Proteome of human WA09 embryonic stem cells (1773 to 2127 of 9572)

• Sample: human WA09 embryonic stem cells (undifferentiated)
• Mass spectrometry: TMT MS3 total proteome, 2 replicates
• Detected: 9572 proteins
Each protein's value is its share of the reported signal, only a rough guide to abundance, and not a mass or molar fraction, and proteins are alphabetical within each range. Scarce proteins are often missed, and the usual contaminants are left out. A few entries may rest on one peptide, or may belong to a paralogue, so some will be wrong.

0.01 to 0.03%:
ABI2 (Abl interactor 2) [Q9NYB9]; ACADM (Medium-chain specific acyl-CoA dehydrogenase, mitochondrial) [P11310]; ACAT1 (Acetyl-CoA acetyltransferase, mitochondrial) [P24752]; ADI1 (Acireductone dioxygenase) [Q9BV57]; ADNP2 (Activity-dependent neuroprotector homeobox protein 2) [Q6IQ32]; AGO2 (Protein argonaute-2) [Q9UKV8]; AIDA (Axin interactor, dorsalization-associated protein) [Q96BJ3]; AK4 (Adenylate kinase 4, mitochondrial) [P27144]; AKAP1 (A-kinase anchor protein 1, mitochondrial) [Q92667]; ANK2 (Ankyrin-2) [Q01484]; ANKFY1 (Rabankyrin-5) [Q9P2R3]; ANKLE2 (Ankyrin repeat and LEM domain-containing protein 2) [Q86XL3]; ANP32E (Acidic leucine-rich nuclear phosphoprotein 32 family member E) [Q9BTT0]; ANXA3 (Annexin A3) [P12429]; ARFIP1 (Arfaptin-1) [P53367]; ARHGAP17 (Rho GTPase-activating protein 17) [Q68EM7]; ARID4B (AT-rich interactive domain-containing protein 4B) [Q4LE39]; ARMC6 (Armadillo repeat-containing protein 6) [Q6NXE6]; ARPC1B (Actin-related protein 2/3 complex subunit 1B) [O15143]; ARPC3 (Actin-related protein 2/3 complex subunit 3) [O15145]; ATG3 (Ubiquitin-like-conjugating enzyme ATG3) [Q9NT62].
ATM (Serine-protein kinase ATM) [Q13315]; ATP5PB (ATP synthase peripheral stalk subunit b, mitochondrial) [P24539]; ATP5PO (ATP synthase peripheral stalk subunit OSCP, mitochondrial) [P48047]; ATP6V1E1 (V-type proton ATPase subunit E 1) [P36543]; BAIAP2 (BAR/IMD domain-containing adapter protein 2) [Q9UQB8]; BAZ1A (Bromodomain adjacent to zinc finger domain protein 1A) [Q9NRL2]; BCCIP (BRCA2 and CDKN1A-interacting protein) [Q9P287]; BCKDHB (2-oxoisovalerate dehydrogenase subunit beta, mitochondrial) [P21953]; BOD1 (Biorientation of chromosomes in cell division protein 1) [Q96IK1]; BRD3 (Bromodomain-containing protein 3) [Q15059]; BUD13 (BUD13 homolog) [Q9BRD0]; C1QBP (Complement component 1 Q subcomponent-binding protein, mitochondrial) [Q07021]; CAPN1 (Calpain-1 catalytic subunit) [P07384]; CCDC12 (Coiled-coil domain-containing protein 12) [Q8WUD4]; CCDC47 (PAT complex subunit CCDC47) [Q96A33]; CCDC50 (Coiled-coil domain-containing protein 50) [Q8IVM0]; CCDC86 (Coiled-coil domain-containing protein 86) [Q9H6F5]; CCDC88C (Protein Daple) [Q9P219]; CCNA2 (Cyclin-A2) [P20248]; CDC23 (Cell division cycle protein 23 homolog) [Q9UJX2]; CDC27 (Cell division cycle protein 27 homolog) [P30260].
CDH6 (Cadherin-6) [P55285]; CDK12 (Cyclin-dependent kinase 12) [Q9NYV4]; CDK7 (Cyclin-dependent kinase 7) [P50613]; CDKN2AIP (CDKN2A-interacting protein) [Q9NXV6]; CENPH (Centromere protein H) [Q9H3R5]; CHAF1B (Chromatin assembly factor 1 subunit B) [Q13112]; CHLSN (Protein cholesin) [Q9BRJ6]; CHMP1A (Charged multivesicular body protein 1a) [Q9HD42]; CIT (Citron Rho-interacting kinase) [O14578]; CLUH (Clustered mitochondria protein homolog) [O75153]; CMAS (N-acylneuraminate cytidylyltransferase) [Q8NFW8]; CMSS1 (Protein CMSS1) [Q9BQ75]; CNOT2 (CCR4-NOT transcription complex subunit 2) [Q9NZN8]; CNPY2 (Protein canopy homolog 2) [Q9Y2B0]; CNTFR (Ciliary neurotrophic factor receptor subunit alpha) [P26992]; COA7 (Cytochrome c oxidase assembly factor 7) [Q96BR5]; COLGALT1 (Procollagen galactosyltransferase 1) [Q8NBJ5]; COTL1 (Coactosin-like protein) [Q14019]; CPVL (Probable serine carboxypeptidase CPVL) [Q9H3G5]; CRNKL1 (Crooked neck-like protein 1) [Q9BZJ0]; CRYZL1 (Quinone oxidoreductase-like protein 1) [O95825].
CSNK1A1 (Casein kinase I isoform alpha) [P48729]; CSNK1E (Casein kinase I isoform epsilon) [P49674]; CUL2 (Cullin-2) [Q13617]; CYB5R3 (NADH-cytochrome b5 reductase 3) [P00387]; CZIB (CXXC motif containing zinc binding protein) [Q9NWV4]; DBI (Acyl-CoA-binding protein) [P07108]; DBNL (Drebrin-like protein) [Q9UJU6]; DBT (Lipoamide acyltransferase component of branched-chain alpha-keto acid dehydrogenase complex, mitochondrial) [P11182]; DCPS (m7GpppX diphosphatase) [Q96C86]; DCTD (Deoxycytidylate deaminase) [P32321]; DCUN1D1 (DCN1-like protein 1) [Q96GG9]; DCUN1D5 (DCN1-like protein 5) [Q9BTE7]; DDX10 (Probable ATP-dependent RNA helicase DDX10) [Q13206]; DDX20 (Probable ATP-dependent RNA helicase DDX20) [Q9UHI6]; DHX16 (Pre-mRNA-splicing factor ATP-dependent RNA helicase DHX16) [O60231]; DHX37 (Probable ATP-dependent RNA helicase DHX37) [Q8IY37]; DHX38 (Pre-mRNA-splicing factor ATP-dependent RNA helicase PRP16) [Q92620]; DHX57 (Putative ATP-dependent RNA helicase DHX57) [Q6P158]; DLAT (Dihydrolipoyllysine-residue acetyltransferase component of pyruvate dehydrogenase complex, mitochondrial) [P10515]; DMD (Dystrophin) [P11532]; DNAJC17 (DnaJ homolog subfamily C member 17) [Q9NVM6].
DRG1 (Developmentally-regulated GTP-binding protein 1) [Q9Y295]; DTYMK (Thymidylate kinase) [P23919]; DYNC1LI2 (Cytoplasmic dynein 1 light intermediate chain 2) [O43237]; DYNC2H1 (Cytoplasmic dynein 2 heavy chain 1) [Q8NCM8]; DYNLL1 (Dynein light chain 1, cytoplasmic) [P63167]; EDC3 (Enhancer of mRNA-decapping protein 3) [Q96F86]; EFHD2 (EF-hand domain-containing protein D2) [Q96C19]; EIF3F (Eukaryotic translation initiation factor 3 subunit F) [O00303]; EIF4E (Eukaryotic translation initiation factor 4E) [P06730]; EIF6 (Eukaryotic translation initiation factor 6) [P56537]; ELOC (Elongin-C) [Q15369]; EMC1 (ER membrane protein complex subunit 1) [Q8N766]; ESD (S-formylglutathione hydrolase) [P10768]; ETFB (Electron transfer flavoprotein subunit beta) [P38117]; EXOC1 (Exocyst complex component 1) [Q9NV70]; EXOC7 (Exocyst complex component 7) [Q9UPT5]; EXOC8 (Exocyst complex component 8) [Q8IYI6]; FAHD2A (Oxaloacetate tautomerase FAHD2A, mitochondrial) [Q96GK7]; FAM3C (Protein FAM3C) [Q92520]; FANCD2 (Fanconi anemia group D2 protein) [Q9BXW9]; FARSA (Phenylalanine--tRNA ligase alpha subunit) [Q9Y285].
FOCAD (Focadhesin) [Q5VW36]; FRG1 (Protein FRG1) [Q14331]; FTH1 (Ferritin heavy chain) [P02794]; FTO (Alpha-ketoglutarate-dependent dioxygenase FTO) [Q9C0B1]; GABPB1 (GA-binding protein subunit beta-1) [Q06547]; GAR1 (H/ACA ribonucleoprotein complex subunit 1) [Q9NY12]; GATD3 (Glutamine amidotransferase-like class 1 domain-containing protein 3, mitochondrial) [P0DPI2]; GCC2 (GRIP and coiled-coil domain-containing protein 2) [Q8IWJ2]; GLRX5 (Glutaredoxin-related protein 5, mitochondrial) [Q86SX6]; GNA13 (Guanine nucleotide-binding protein subunit alpha-13) [Q14344]; GNAS (Guanine nucleotide-binding protein G(s) subunit alpha isoforms XLas) [Q5JWF2]; GNPAT (Dihydroxyacetone phosphate acyltransferase) [O15228]; GNS (N-acetylglucosamine-6-sulfatase) [P15586]; GOLGA3 (Golgin subfamily A member 3) [Q08378]; GOLIM4 (Golgi integral membrane protein 4) [O00461]; GORASP2 (Golgi reassembly-stacking protein 2) [Q9H8Y8]; GPATCH4 (G patch domain-containing protein 4) [Q5T3I0]; GPATCH8 (G patch domain-containing protein 8) [Q9UKJ3]; GPKOW (G-patch domain and KOW motifs-containing protein) [Q92917]; GPX7 (Glutathione peroxidase 7) [Q96SL4]; GRWD1 (Glutamate-rich WD repeat-containing protein 1) [Q9BQ67].
GTF2B (Transcription initiation factor IIB) [Q00403]; HBS1L (HBS1-like protein) [Q9Y450]; HDGFL3 (Hepatoma-derived growth factor-related protein 3) [Q9Y3E1]; HERC2 (E3 ubiquitin-protein ligase HERC2) [O95714]; HEXA (Beta-hexosaminidase subunit alpha) [P06865]; HLTF (Helicase-like transcription factor) [Q14527]; HMOX2 (Heme oxygenase 2) [P30519]; HSDL2 (Hydroxysteroid dehydrogenase-like protein 2) [Q6YN16]; HTATIP2 (Protein HTATIP2) [Q9BUP3]; IGBP1 (Immunoglobulin-binding protein 1) [P78318]; IMPDH1 (Inosine-5'-monophosphate dehydrogenase 1) [P20839]; INCENP (Inner centromere protein) [Q9NQS7]; INTS4 (Integrator complex subunit 4) [Q96HW7]; ISY1 (Pre-mRNA-splicing factor ISY1 homolog) [Q9ULR0]; ITGAV (Integrin alpha-V) [P06756]; JMJD1C (Probable JmjC domain-containing histone demethylation protein 2C) [Q15652]; KIAA1143 (Uncharacterized protein KIAA1143) [Q96AT1]; KIF23 (Kinesin-like protein KIF23) [Q02241]; KMT2A (Histone-lysine N-methyltransferase 2A) [Q03164]; KNSTRN (Small kinetochore-associated protein) [Q9Y448]; KRT19 (Keratin, type I cytoskeletal 19) [P08727].
LACTB2 (Endoribonuclease LACTB2) [Q53H82]; LCMT1 (Leucine carboxyl methyltransferase 1) [Q9UIC8]; LEMD3 (Inner nuclear membrane protein Man1) [Q9Y2U8]; LIN28B (Protein lin-28 homolog B) [Q6ZN17]; LMAN2 (Vesicular integral-membrane protein VIP36) [Q12907]; LMO4 (LIM domain transcription factor LMO4) [P61968]; LRRC57 (Leucine-rich repeat-containing protein 57) [Q8N9N7]; LRRFIP1 (Leucine-rich repeat flightless-interacting protein 1) [Q32MZ4]; LSR (Lipolysis-stimulated lipoprotein receptor) [Q86X29]; LSS (Lanosterol synthase) [P48449]; MANF (Mesencephalic astrocyte-derived neurotrophic factor) [P55145]; MAP7D1 (MAP7 domain-containing protein 1) [Q3KQU3]; MAPRE2 (Microtubule-associated protein RP/EB family member 2) [Q15555]; MCCC2 (Methylcrotonoyl-CoA carboxylase beta chain, mitochondrial) [Q9HCC0]; MCFD2 (Multiple coagulation factor deficiency protein 2) [Q8NI22]; MCRIP1 (Mapk-regulated corepressor-interacting protein 1) [C9JLW8]; MFN2 (Mitofusin-2) [O95140]; MGA (MAX gene-associated protein) [Q8IWI9]; MGMT (Methylated-DNA--protein-cysteine methyltransferase) [P16455]; MICAL1 ([F-actin]-monooxygenase MICAL1) [Q8TDZ2]; MON2 (Protein MON2 homolog) [Q7Z3U7].
MPHOSPH8 (M-phase phosphoprotein 8) [Q99549]; MRE11 (Double-strand break repair protein MRE11) [P49959]; MRPL15 (Large ribosomal subunit protein uL15m) [Q9P015]; MRPL32 (Large ribosomal subunit protein bL32m) [Q9BYC8]; MRPL40 (Large ribosomal subunit protein mL40) [Q9NQ50]; MRPL47 (Large ribosomal subunit protein uL29m) [Q9HD33]; MRPL9 (Large ribosomal subunit protein bL9m) [Q9BYD2]; MRPS35 (Small ribosomal subunit protein mS35) [P82673]; MRPS5 (Small ribosomal subunit protein uS5m) [P82675]; MTA3 (Metastasis-associated protein MTA3) [Q9BTC8]; MTX2 (Metaxin-2) [O75431]; N4BP1 (NEDD4-binding protein 1) [O75113]; NANS (N-acetylneuraminate-9-phosphate synthase) [Q9NR45]; NBAS (NBAS subunit of NRZ tethering complex) [A2RRP1]; NCBP3 (Nuclear cap-binding protein subunit 3) [Q53F19]; NCLN (BOS complex subunit NCLN) [Q969V3]; NCOA5 (Nuclear receptor coactivator 5) [Q9HCD5]; NCSTN (Nicastrin) [Q92542]; NDUFB6 (NADH dehydrogenase [ubiquinone] 1 beta subcomplex subunit 6) [O95139]; NEMF (Ribosome quality control complex subunit NEMF) [O60524]; NEO1 (Neogenin) [Q92859].
NHLRC2 (NHL repeat-containing protein 2) [Q8NBF2]; NIP7 (60S ribosome subunit biogenesis protein NIP7 homolog) [Q9Y221]; NKRF (NF-kappa-B-repressing factor) [O15226]; NNT (NAD(P) transhydrogenase, mitochondrial) [Q13423]; NOB1 (RNA-binding protein NOB1) [Q9ULX3]; NOVA2 (RNA-binding protein Nova-2) [Q9UNW9]; NRAS (GTPase NRas) [P01111]; NSA2 (Ribosome biogenesis protein NSA2 homolog) [O95478]; NTPCR (Cancer-related nucleoside-triphosphatase) [Q9BSD7]; NUDT11 (Diphosphoinositol polyphosphate phosphohydrolase 3-beta) [Q96G61]; NUDT15 (Nucleotide triphosphate diphosphatase NUDT15) [Q9NV35]; NUP85 (Nuclear pore complex protein Nup85) [Q9BW27]; NUP88 (Nuclear pore complex protein Nup88) [Q99567]; OCIAD1 (OCIA domain-containing protein 1) [Q9NX40]; OSBP (Oxysterol-binding protein 1) [P22059]; OSBPL8 (Oxysterol-binding protein-related protein 8) [Q9BZF1]; OXSR1 (Serine/threonine-protein kinase OSR1) [O95747]; PAK1 (Serine/threonine-protein kinase PAK 1) [Q13153]; PAK3 (Serine/threonine-protein kinase PAK 3) [O75914]; PCF11 (Pre-mRNA cleavage complex 2 protein Pcf11) [O94913]; PDHB (Pyruvate dehydrogenase E1 component subunit beta, mitochondrial) [P11177].
PDXDC1 (Pyridoxal-dependent decarboxylase domain-containing protein 1) [Q6P996]; PELO (Protein pelota homolog) [Q9BRX2]; PEX14 (Peroxisomal membrane protein PEX14) [O75381]; PFDN2 (Prefoldin subunit 2) [Q9UHV9]; PFN2 (Profilin-2) [P35080]; PGP (Glycerol-3-phosphate phosphatase) [A6NDG6]; PGRMC1 (Membrane-associated progesterone receptor component 1) [O00264]; PHF10 (PHD finger protein 10) [Q8WUB8]; PHF5A (PHD finger-like domain-containing protein 5A) [Q7RTV0]; PHLDB1 (Pleckstrin homology-like domain family B member 1) [Q86UU1]; PITPNA (Phosphatidylinositol transfer protein alpha isoform) [Q00169]; PITRM1 (Presequence protease, mitochondrial) [Q5JRX3]; PLD3 (5'-3' exonuclease PLD3) [Q8IV08]; PLOD1 (Procollagen-lysine,2-oxoglutarate 5-dioxygenase 1) [Q02809]; POLE (DNA polymerase epsilon catalytic subunit A) [Q07864]; POLR1A (DNA-directed RNA polymerase I subunit RPA1) [O95602]; POLR2C (DNA-directed RNA polymerase II subunit RPB3) [P19387]; POLR2G (DNA-directed RNA polymerase II subunit RPB7) [P62487]; POLR3D (DNA-directed RNA polymerase III subunit RPC4) [P05423]; PPIF (Peptidyl-prolyl cis-trans isomerase F, mitochondrial) [P30405]; PPIH (Peptidyl-prolyl cis-trans isomerase H) [O43447].
PPP6C (Serine/threonine-protein phosphatase 6 catalytic subunit) [O00743]; PRKAR1A (cAMP-dependent protein kinase type I-alpha regulatory subunit) [P10644]; PRMT3 (Protein arginine N-methyltransferase 3) [O60678]; PRPS2 (Ribose-phosphate pyrophosphokinase 2) [P11908]; PRRC2B (Protein PRRC2B) [Q5JSZ5]; PSMD8 (26S proteasome non-ATPase regulatory subunit 8) [P48556]; PSME4 (Proteasome activator complex subunit 4) [Q14997]; PSMF1 (Proteasome inhibitor PI31 subunit) [Q92530]; PTCD3 (Small ribosomal subunit protein mS39) [Q96EY7]; PUS1 (Pseudouridylate synthase 1 homolog) [Q9Y606]; PXN (Paxillin) [P49023]; QSER1 (Glutamine and serine-rich protein 1) [Q2KHR3]; RAB13 (Ras-related protein Rab-13) [P51153]; RAB18 (Ras-related protein Rab-18) [Q9NP72]; RAB2B (Ras-related protein Rab-2B) [Q8WUD1]; RABL6 (Rab-like protein 6) [Q3YEC7]; RAD23B (UV excision repair protein RAD23 homolog B) [P54727]; RBM22 (Pre-mRNA-splicing factor RBM22) [Q9NW64]; RCOR3 (REST corepressor 3) [Q9P2K3]; RDH11 (Retinol dehydrogenase 11) [Q8TC12]; REPS1 (RalBP1-associated Eps domain-containing protein 1) [Q96D71].
RERE (Arginine-glutamic acid dipeptide repeats protein) [Q9P2R6]; RHOT2 (Mitochondrial Rho GTPase 2) [Q8IXI1]; RNASEH2B (Ribonuclease H2 subunit B) [Q5TBB1]; RNH1 (Ribonuclease inhibitor) [P13489]; RNPEP (Aminopeptidase B) [Q9H4A4]; ROBO1 (Roundabout homolog 1) [Q9Y6N7]; RPF1 (Ribosome production factor 1) [Q9H9Y2]; RPL23 (Large ribosomal subunit protein uL14) [P62829]; RPL36 (Large ribosomal subunit protein eL36) [Q9Y3U8]; RPL37 (Large ribosomal subunit protein eL37) [P61927]; RPP40 (Ribonuclease P protein subunit p40) [O75818]; RPRD1A (Regulation of nuclear pre-mRNA domain-containing protein 1A) [Q96P16]; RPS6KA1 (Ribosomal protein S6 kinase alpha-1) [Q15418]; RRP1 (Ribosomal RNA processing protein 1 homolog A) [P56182]; RRP9 (U3 small nucleolar RNA-interacting protein 2) [O43818]; RTF2 (Replication termination factor 2) [Q9BY42]; SAP130 (Histone deacetylase complex subunit SAP130) [Q9H0E3]; SAP18 (Histone deacetylase complex subunit SAP18) [O00422]; SCAI (Protein SCAI) [Q8N9R8]; SCYL2 (SCY1-like protein 2) [Q6P3W7]; SDE2 (Splicing regulator SDE2) [Q6IQ49].
SDHA (Succinate dehydrogenase [ubiquinone] flavoprotein subunit, mitochondrial) [P31040]; SDHB (Succinate dehydrogenase [ubiquinone] iron-sulfur subunit, mitochondrial) [P21912]; SDK2 (Protein sidekick-2) [Q58EX2]; SEC16A (Protein transport protein Sec16A) [O15027]; SEC23B (Protein transport protein Sec23B) [Q15437]; SEC24B (Protein transport protein Sec24B) [O95487]; SEC24C (Protein transport protein Sec24C) [P53992]; SEC61A1 (Protein transport protein Sec61 subunit alpha isoform 1) [P61619]; SELENOH (Selenoprotein H) [Q8IZQ5]; SETD2 (Histone-lysine N-methyltransferase SETD2) [Q9BYW2]; SH3BGRL3 (SH3 domain-binding glutamic acid-rich-like protein 3) [Q9H299]; SH3GLB2 (Endophilin-B2) [Q9NR46]; SKIC8 (Superkiller complex protein 8) [Q9GZS3]; SLC25A1 (Tricarboxylate transport protein, mitochondrial) [P53007]; SMC6 (Structural maintenance of chromosomes protein 6) [Q96SB8]; SMN1 (Survival motor neuron protein) [Q16637]; SNRPG (Small nuclear ribonucleoprotein G) [P62308]; SNX5 (Sorting nexin-5) [Q9Y5X3]; SOX3 (Transcription factor SOX-3) [P41225]; SPATS2L (SPATS2-like protein) [Q9NUQ6]; SQLE (Squalene monooxygenase) [Q14534].
SSNA1 (Microtubule nucleation factor SSNA1) [O43805]; STAM (Signal transducing adapter molecule 1) [Q92783]; STAU2 (Double-stranded RNA-binding protein Staufen homolog 2) [Q9NUL3]; STK24 (Serine/threonine-protein kinase 24) [Q9Y6E0]; STRN3 (Striatin-3) [Q13033]; STRN4 (Striatin-4) [Q9NRL3]; STT3A (Dolichyl-diphosphooligosaccharide--protein glycosyltransferase subunit STT3A) [P46977]; STT3B (Dolichyl-diphosphooligosaccharide--protein glycosyltransferase subunit STT3B) [Q8TCJ2]; SUCLA2 (Succinate--CoA ligase [ADP-forming] subunit beta, mitochondrial) [Q9P2R7]; TAF7 (Transcription initiation factor TFIID subunit 7) [Q15545]; TARS2 (Threonine--tRNA ligase, mitochondrial) [Q9BW92]; TATDN1 (Deoxyribonuclease TATDN1) [Q6P1N9]; TBC1D4 (TBC1 domain family member 4) [O60343]; TBCB (Tubulin-folding cofactor B) [Q99426]; TCEAL4 (Transcription elongation factor A protein-like 4) [Q96EI5]; TCF25 (Ribosome quality control complex subunit TCF25) [Q9BQ70]; TECR (Very-long-chain enoyl-CoA reductase) [Q9NZ01]; TFCP2 (Alpha-globin transcription factor CP2) [Q12800]; TIMELESS (Protein timeless homolog) [Q9UNS1]; TKFC (Triokinase/FMN cyclase) [Q3LXA3]; TLK1 (Serine/threonine-protein kinase tousled-like 1) [Q9UKI8].
TM9SF3 (Transmembrane 9 superfamily member 3) [Q9HD45]; TOMM40 (Mitochondrial import receptor subunit TOM40 homolog) [O96008]; TRA2A (Transformer-2 protein homolog alpha) [Q13595]; TRIM25 (E3 ubiquitin/ISG15 ligase TRIM25) [Q14258]; TRMT1 (tRNA (guanine(26)-N(2))-dimethyltransferase) [Q9NXH9]; TRMT5 (tRNA (guanine(37)-N(1))-methyltransferase) [Q32P41]; TSG101 (Tumor susceptibility gene 101 protein) [Q99816]; TSNAX (Translin-associated protein X) [Q99598]; TTC4 (Tetratricopeptide repeat protein 4) [O95801]; TTF2 (Transcription termination factor 2) [Q9UNY4]; TTK (Dual specificity protein kinase TTK) [P33981]; TUBA4A (Tubulin alpha-4A chain) [P68366]; TUBB (Tubulin beta chain) [P07437]; TUBGCP2 (Gamma-tubulin complex component 2) [Q9BSJ2]; TWF1 (Twinfilin-1) [Q12792]; TXNDC12 (Thioredoxin domain-containing protein 12) [O95881]; TXNDC9 (Thioredoxin domain-containing protein 9) [O14530]; U2AF1 (Splicing factor U2AF 35 kDa subunit) [Q01081]; UACA (Uveal autoantigen with coiled-coil domains and ankyrin repeats) [Q9BZF9]; UBE2G1 (Ubiquitin-conjugating enzyme E2 G1) [P62253]; UBE2V2 (Ubiquitin-conjugating enzyme E2 variant 2) [Q15819].
UBQLN4 (Ubiquilin-4) [Q9NRR5]; UQCRC2 (Cytochrome b-c1 complex subunit 2, mitochondrial) [P22695]; USP15 (Ubiquitin carboxyl-terminal hydrolase 15) [Q9Y4E8]; USP47 (Ubiquitin carboxyl-terminal hydrolase 47) [Q96K76]; USP8 (Ubiquitin carboxyl-terminal hydrolase 8) [P40818]; VAC14 (Protein VAC14 homolog) [Q08AM6]; VPS13A (Intermembrane lipid transfer protein VPS13A) [Q96RL7]; VPS4A (Vacuolar protein sorting-associated protein 4A) [Q9UN37]; WASF2 (Actin-binding protein WASF2) [Q9Y6W5]; WDCP (WD repeat and coiled-coil-containing protein) [Q9H6R7]; WDFY1 (WD repeat and FYVE domain-containing protein 1) [Q8IWB7]; WNT1 (Proto-oncogene Wnt-1) [P04628]; XPOT (Exportin-T) [O43592]; YME1L1 (ATP-dependent zinc metalloprotease YME1L1) [Q96TA2]; ZC3H13 (Zinc finger CCCH domain-containing protein 13) [Q5T200]; ZCCHC3 (Zinc finger CCHC domain-containing protein 3) [Q9NUD5]; ZNF622 (Cytoplasmic 60S subunit biogenesis factor ZNF622) [Q969S3]; ZNF91 (Zinc finger protein 91) [Q05481]; ZPR1 (Zinc finger protein ZPR1) [O75312].